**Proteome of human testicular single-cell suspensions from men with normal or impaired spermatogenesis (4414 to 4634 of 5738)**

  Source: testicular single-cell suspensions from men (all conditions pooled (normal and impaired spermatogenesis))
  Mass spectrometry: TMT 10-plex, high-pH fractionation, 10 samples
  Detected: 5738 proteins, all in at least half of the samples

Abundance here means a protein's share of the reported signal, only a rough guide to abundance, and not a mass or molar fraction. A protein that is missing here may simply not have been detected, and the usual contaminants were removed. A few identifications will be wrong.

| Rank | Gene | Protein name | Amount (ppm) |
| --- | --- | --- | --- |
| 4414 | ARHGEF18 | Rho guanine nucleotide exchange factor 18 | 34 |
| 4415 | PRPF40B | Pre-mRNA-processing factor 40 homolog B | 34 |
| 4416 | CNN2 | Calponin-2 | 34 |
| 4417 | RMC1 | Regulator of MON1-CCZ1 complex | 34 |
| 4418 | CLIC2 | Chloride intracellular channel protein 2 | 34 |
| 4419 | BECN1 | Beclin-1 | 34 |
| 4420 | TFDP1 | Transcription factor Dp-1 | 34 |
| 4421 | SAMD4B | Protein Smaug homolog 2 | 34 |
| 4422 | SEC61A2 | Protein transport protein Sec61 subunit alpha isoform 2 | 34 |
| 4423 | GTF3C2 | General transcription factor 3C polypeptide 2 | 34 |
| 4424 | ZNF451 | E3 SUMO-protein ligase ZNF451 | 34 |
| 4425 | CAPRIN2 | Caprin-2 | 34 |
| 4426 | SNRPN/SNRPB | Small nuclear ribonucleoprotein-associated protein N | 34 |
| 4427 | ZFYVE19 | Abscission/NoCut checkpoint regulator | 34 |
| 4428 | POGZ | Pogo transposable element with ZNF domain | 33 |
| 4429 | METTL16 | RNA N(6)-adenosine-methyltransferase METTL16 | 33 |
| 4430 | TNS3 | Tensin-3 | 33 |
| 4431 | GGT5 | Glutathione hydrolase 5 proenzyme | 33 |
| 4432 | RPRD1A | Regulation of nuclear pre-mRNA domain-containing protein 1A | 33 |
| 4433 | PLD6/UBA7 | Mitochondrial cardiolipin hydrolase | 33 |
| 4434 | KPNA6 | Importin subunit alpha-7 | 33 |
| 4435 | RNF31 | E3 ubiquitin-protein ligase RNF31 | 33 |
| 4436 | DCTN5 | Dynactin subunit 5 | 33 |
| 4437 | PPM1E | Protein phosphatase 1E | 33 |
| 4438 | CRBN | Protein cereblon | 33 |
| 4439 | JAGN1 | Protein jagunal homolog 1 | 33 |
| 4440 | RHOXF2/RHOXF2B | Rhox homeobox family member 2 | 33 |
| 4441 | LRRC20 | Leucine-rich repeat-containing protein 20 | 33 |
| 4442 | ERVK3-1 | Endogenous retrovirus group K3 member 1 | 33 |
| 4443 | NUDT19 | Acyl-coenzyme A diphosphatase NUDT19 | 33 |
| 4444 | YIPF3 | Protein YIPF3 | 33 |
| 4445 | TCTN2 | Tectonic-2 | 33 |
| 4446 | IL4I1 | L-amino-acid oxidase | 33 |
| 4447 | EYA3 | Protein phosphatase EYA3 | 33 |
| 4448 | H2AC21 | Histone H2A type 2-B | 33 |
| 4449 | SSX3 | Protein SSX3 | 33 |
| 4450 | GSDMD | Gasdermin-D | 33 |
| 4451 | C9 | Complement component C9 | 33 |
| 4452 | LRRCC1 | Leucine-rich repeat and coiled-coil domain-containing protein 1 | 33 |
| 4453 | CSNK1D | Casein kinase I isoform delta | 33 |
| 4454 | ARL6IP6 | ADP-ribosylation factor-like protein 6-interacting protein 6 | 33 |
| 4455 | NFIX | Nuclear factor 1 X-type | 33 |
| 4456 | TMEM165 | Putative divalent cation/proton antiporter TMEM165 | 33 |
| 4457 | RAMAC/RAMACL | RNA guanine-N7 methyltransferase activating subunit | 33 |
| 4458 | SLC9A1 | Sodium/hydrogen exchanger 1 | 33 |
| 4459 | SMAD4 | Mothers against decapentaplegic homolog 4 | 33 |
| 4460 | WWP1 | NEDD4-like E3 ubiquitin-protein ligase WWP1 | 33 |
| 4461 | CRABP1 | Cellular retinoic acid-binding protein 1 | 33 |
| 4462 | MYL4 | Myosin light chain 4 | 33 |
| 4463 | DNMBP | Dynamin-binding protein | 33 |
| 4464 | GGA3 | ADP-ribosylation factor-binding protein GGA3 | 33 |
| 4465 | TMSB15B/TMSB15A | Thymosin beta-15B | 33 |
| 4466 | TMEM179B | Transmembrane protein 179B | 33 |
| 4467 | SERPINA7 | Thyroxine-binding globulin | 33 |
| 4468 | MICU1 | Calcium uptake protein 1, mitochondrial | 33 |
| 4469 | PTP4A1/PTP4A2 | Protein tyrosine phosphatase type IVA 1 | 33 |
| 4470 | CAV2 | Caveolin-2 | 32 |
| 4471 | PRR30 | Proline-rich protein 30 | 32 |
| 4472 | TRAPPC4 | Trafficking protein particle complex subunit 4 | 32 |
| 4473 | MTHFD1L | Monofunctional C1-tetrahydrofolate synthase, mitochondrial | 32 |
| 4474 | PLEKHO2 | Pleckstrin homology domain-containing family O member 2 | 32 |
| 4475 | ZPBP2 | Zona pellucida-binding protein 2 | 32 |
| 4476 | GANC | Neutral alpha-glucosidase C | 32 |
| 4477 | FBXO22 | F-box only protein 22 | 32 |
| 4478 | DDX51 | ATP-dependent RNA helicase DDX51 | 32 |
| 4479 | SLC26A8 | Testis anion transporter 1 | 32 |
| 4480 | ZNF512 | Zinc finger protein 512 | 32 |
| 4481 | TAP2 | Antigen peptide transporter 2 | 32 |
| 4482 | WIZ | Protein Wiz | 32 |
| 4483 | TRNAU1AP | tRNA selenocysteine 1-associated protein 1 | 32 |
| 4484 | SYTL4 | Synaptotagmin-like protein 4 | 32 |
| 4485 | RETREG2 | Reticulophagy regulator 2 | 32 |
| 4486 | RUFY1 | RUN and FYVE domain-containing protein 1 | 32 |
| 4487 | CNOT9 | CCR4-NOT transcription complex subunit 9 | 32 |
| 4488 | RGN | Regucalcin | 32 |
| 4489 | TMED1 | Transmembrane emp24 domain-containing protein 1 | 32 |
| 4490 | ZNF687 | Zinc finger protein 687 | 32 |
| 4491 | XPO6 | Exportin-6 | 32 |
| 4492 | CLCC1 | Chloride channel CLIC-like protein 1 | 32 |
| 4493 | PIK3R3 | Phosphatidylinositol 3-kinase regulatory subunit gamma | 32 |
| 4494 | RBMXL1 | RNA binding motif protein, X-linked-like-1 | 32 |
| 4495 | HS1BP3 | HCLS1-binding protein 3 | 32 |
| 4496 | CD46 | Membrane cofactor protein | 32 |
| 4497 | STK32C | Serine/threonine-protein kinase 32C | 32 |
| 4498 | SPATA6 | Spermatogenesis-associated protein 6 | 32 |
| 4499 | BIRC2 | Baculoviral IAP repeat-containing protein 2 | 32 |
| 4500 | SLC1A5 | Neutral amino acid transporter B(0) | 32 |
| 4501 | ALG1 | Chitobiosyldiphosphodolichol beta-mannosyltransferase | 32 |
| 4502 | KANK3 | KN motif and ankyrin repeat domain-containing protein 3 | 32 |
| 4503 | TRIM69 | E3 ubiquitin-protein ligase TRIM69 | 32 |
| 4504 | PHF10 | PHD finger protein 10 | 32 |
| 4505 | TBP/TBPL2 | TATA-box-binding protein | 32 |
| 4506 | MYO5B | Unconventional myosin-Vb | 32 |
| 4507 | SELENOO | Protein adenylyltransferase SelO, mitochondrial | 32 |
| 4508 | RAD1 | Cell cycle checkpoint protein RAD1 | 32 |
| 4509 | TMEM201 | Transmembrane protein 201 | 32 |
| 4510 | PRPF39 | Pre-mRNA-processing factor 39 | 32 |
| 4511 | CCDC186 | Coiled-coil domain-containing protein 186 | 32 |
| 4512 | MKKS | Alternative protein MKKS | 32 |
| 4513 | C15orf40 | UPF0235 protein C15orf40 | 32 |
| 4514 | PPCS | Phosphopantothenate--cysteine ligase | 32 |
| 4515 | STX3 | Syntaxin-3 | 32 |
| 4516 | CT47C1 | Cancer/testis antigen family 47 member C1 | 31 |
| 4517 | MCRIP1 | Mapk-regulated corepressor-interacting protein 1 | 31 |
| 4518 | BAZ2A | Bromodomain adjacent to zinc finger domain protein 2A | 31 |
| 4519 | RANBP6 | Ran-binding protein 6 | 31 |
| 4520 | ZC3HAV1L | Zinc finger CCCH-type antiviral protein 1-like | 31 |
| 4521 | SZRD1 | SUZ RNA-binding domain-containing | 31 |
| 4522 | PRNP | Major prion protein | 31 |
| 4523 | UNG | Uracil-DNA glycosylase | 31 |
| 4524 | CTSC | Dipeptidyl peptidase 1 | 31 |
| 4525 | MTMR2 | Phosphatidylinositol-3,5-bisphosphate 3-phosphatase MTMR2 | 31 |
| 4526 | MKRN2 | E3 ubiquitin-protein ligase makorin-2 | 31 |
| 4527 | VTI1A | Vesicle transport through interaction with t-SNAREs homolog 1A | 31 |
| 4528 | NDUFS6 | NADH dehydrogenase [ubiquinone] iron-sulfur protein 6, mitochondrial | 31 |
| 4529 | TERF1 | Telomeric repeat-binding factor 1 | 31 |
| 4530 | KCMF1 | E3 ubiquitin-protein ligase KCMF1 | 31 |
| 4531 | TMTC3 | Protein O-mannosyl-transferase TMTC3 | 31 |
| 4532 | SMIM1 | Small integral membrane protein 1 | 31 |
| 4533 | TRAPPC11 | Trafficking protein particle complex subunit 11 | 31 |
| 4534 | DNAJC17 | DnaJ homolog subfamily C member 17 | 31 |
| 4535 | RCOR1 | REST corepressor 1 | 31 |
| 4536 | CEP72 | Centrosomal protein of 72 kDa | 31 |
| 4537 | IRF2BP2 | Interferon regulatory factor 2-binding protein 2 | 31 |
| 4538 | DGKA | Diacylglycerol kinase alpha | 31 |
| 4539 | ARHGAP21 | Rho GTPase-activating protein 21 | 31 |
| 4540 | ARHGAP35 | Rho GTPase-activating protein 35 | 31 |
| 4541 | TIA1 | Cytotoxic granule associated RNA binding protein TIA1 | 31 |
| 4542 | UBAP1 | Ubiquitin-associated protein 1 | 31 |
| 4543 | POLG2 | DNA polymerase subunit gamma-2 | 31 |
| 4544 | NSA2 | Ribosome biogenesis protein NSA2 homolog | 31 |
| 4545 | EIF1AD | Probable RNA-binding protein EIF1AD | 31 |
| 4546 | CSTF1 | Cleavage stimulation factor subunit 1 | 31 |
| 4547 | DHRS1 | Dehydrogenase/reductase SDR family member 1 | 31 |
| 4548 | LIPA | Lysosomal acid lipase/cholesteryl ester hydrolase | 31 |
| 4549 | SDCBP | Syntenin-1 | 31 |
| 4550 | SDE2 | Splicing regulator SDE2 | 31 |
| 4551 | ARHGAP28 | Rho GTPase-activating protein 28 | 31 |
| 4552 | TMED5 | Transmembrane emp24 domain-containing protein 5 | 31 |
| 4553 | KAT8 | Histone acetyltransferase KAT8 | 31 |
| 4554 | CEP250 | Centrosome-associated protein CEP250 | 31 |
| 4555 | NUSAP1 | Nucleolar and spindle-associated protein 1 | 31 |
| 4556 | HERC2 | E3 ubiquitin-protein ligase HERC2 | 31 |
| 4557 | PRM2 | Protamine-2 | 31 |
| 4558 | GPAT4 | Glycerol-3-phosphate acyltransferase 4 | 31 |
| 4559 | TANK | TRAF family member-associated NF-kappa-B activator | 31 |
| 4560 | TPRKB | EKC/KEOPS complex subunit TPRKB | 30 |
| 4561 | TMEM120A | Transmembrane protein 120A | 30 |
| 4562 | NAGLU | Alpha-N-acetylglucosaminidase | 30 |
| 4563 | IRF9 | Interferon regulatory factor 9 | 30 |
| 4564 | PRKCB | Protein kinase C beta type | 30 |
| 4565 | CYLC2 | Cylicin-2 | 30 |
| 4566 | NKIRAS2 | NF-kappa-B inhibitor-interacting Ras-like protein 2 | 30 |
| 4567 | TUT4 | Terminal uridylyltransferase 4 | 30 |
| 4568 | ZMAT2 | Zinc finger matrin-type protein 2 | 30 |
| 4569 | RBM42 | RNA-binding protein 42 | 30 |
| 4570 | BLTP3B | Bridge-like lipid transfer protein family member 3B | 30 |
| 4571 | YAP1 | Transcriptional coactivator YAP1 | 30 |
| 4572 | PPAN | Suppressor of SWI4 1 homolog | 30 |
| 4573 | DNAJC25 | DnaJ homolog subfamily C member 25 | 30 |
| 4574 | CHD3 | Chromodomain-helicase-DNA-binding protein 3 | 30 |
| 4575 | TPK1 | Thiamine pyrophosphokinase 1 | 30 |
| 4576 | SCML1 | Sex comb on midleg-like protein 1 | 30 |
| 4577 | GSTT2B/GSTT2 | Glutathione S-transferase theta-2B | 30 |
| 4578 | ENPP4 | Bis(5'-adenosyl)-triphosphatase ENPP4 | 30 |
| 4579 | STK38 | Serine/threonine-protein kinase 38 | 30 |
| 4580 | BLTP2 | Bridge-like lipid transfer protein family member 2 | 30 |
| 4581 | HSF2BP | Heat shock factor 2-binding protein | 30 |
| 4582 | POLR2D | DNA-directed RNA polymerase II subunit RPB4 | 30 |
| 4583 | MAP7D1 | MAP7 domain-containing protein 1 | 30 |
| 4584 | SYNGR2 | Synaptogyrin-2 | 30 |
| 4585 | PTPN7/HMMR | Tyrosine-protein phosphatase non-receptor type 7 | 30 |
| 4586 | IRGQ | Immunity-related GTPase family Q protein | 30 |
| 4587 | MRPL3 | Large ribosomal subunit protein uL3m | 30 |
| 4588 | SPATA22 | Spermatogenesis-associated protein 22 | 30 |
| 4589 | TPPP | Tubulin polymerization-promoting protein | 30 |
| 4590 | CATSPERZ | Cation channel sperm-associated auxiliary subunit zeta | 30 |
| 4591 | C11orf68 | UPF0696 protein C11orf68 | 30 |
| 4592 | PDE3B | cGMP-inhibited 3',5'-cyclic phosphodiesterase 3B | 30 |
| 4593 | AKAP14 | A-kinase anchor protein 14 | 30 |
| 4594 | RWDD1 | RWD domain-containing protein 1 | 30 |
| 4595 | RASSF8 | Ras association domain-containing protein 8 | 30 |
| 4596 | FSD1L | FSD1-like protein | 30 |
| 4597 | NT5DC2 | 5'-nucleotidase domain-containing protein 2 | 30 |
| 4598 | ASDURF | ASNSD1 upstream open reading frame protein | 30 |
| 4599 | AATF | Protein AATF | 30 |
| 4600 | TAOK1 | Serine/threonine-protein kinase TAO1 | 29 |
| 4601 | BRWD1 | Bromodomain and WD repeat-containing protein 1 | 29 |
| 4602 | CELF2 | CUGBP Elav-like family member 2 | 29 |
| 4603 | ITPK1 | Inositol-tetrakisphosphate 1-kinase | 29 |
| 4604 | CD74 | HLA class II histocompatibility antigen gamma chain | 29 |
| 4605 | RTN3 | Reticulon-3 | 29 |
| 4606 | HACE1 | E3 ubiquitin-protein ligase HACE1 | 29 |
| 4607 | DNAI7 | Dynein axonemal intermediate chain 7 | 29 |
| 4608 | TUBA4A | Tubulin alpha-4A chain | 29 |
| 4609 | MICALL1 | MICAL-like protein 1 | 29 |
| 4610 | ITGA7 | Integrin alpha-7 | 29 |
| 4611 | RBX1 | E3 ubiquitin-protein ligase RBX1 | 29 |
| 4612 | DND1 | Dead end protein homolog 1 | 29 |
| 4613 | GPS2 | G protein pathway suppressor 2 | 29 |
| 4614 | INTS6 | Integrator complex subunit 6 | 29 |
| 4615 | PHYH | Phytanoyl-CoA dioxygenase, peroxisomal | 29 |
| 4616 | RBM10 | RNA-binding protein 10 | 29 |
| 4617 | ARHGEF17 | Rho guanine nucleotide exchange factor 17 | 29 |
| 4618 | BCAM | Basal cell adhesion molecule | 29 |
| 4619 | BET1 | BET1 homolog | 29 |
| 4620 | DDX19B | ATP-dependent RNA helicase DDX19B | 29 |
| 4621 | DOT1L | Histone-lysine N-methyltransferase, H3 lysine-79 specific | 29 |
| 4622 | RAB31 | Ras-related protein Rab-31 | 29 |
| 4623 | GLA | Alpha-galactosidase A | 29 |
| 4624 | DNAJC1 | DnaJ homolog subfamily C member 1 | 29 |
| 4625 | METTL1 | tRNA (guanine-N(7)-)-methyltransferase | 29 |
| 4626 | AFTPH | Aftiphilin | 29 |
| 4627 | CMPK2 | UMP-CMP kinase 2, mitochondrial | 29 |
| 4628 | PWWP3A | PWWP domain-containing DNA repair factor 3A | 29 |
| 4629 | RBIS | Ribosomal biogenesis factor | 29 |
| 4630 | RNF25 | E3 ubiquitin-protein ligase RNF25 | 29 |
| 4631 | ZWINT | Outer kinetochore KNL1 complex subunit ZWINT | 29 |
| 4632 | OGN | Mimecan | 29 |
| 4633 | NFIA | Nuclear factor 1 A-type | 29 |
| 4634 | ECHDC3 | Enoyl-CoA hydratase domain-containing protein 3, mitochondrial | 29 |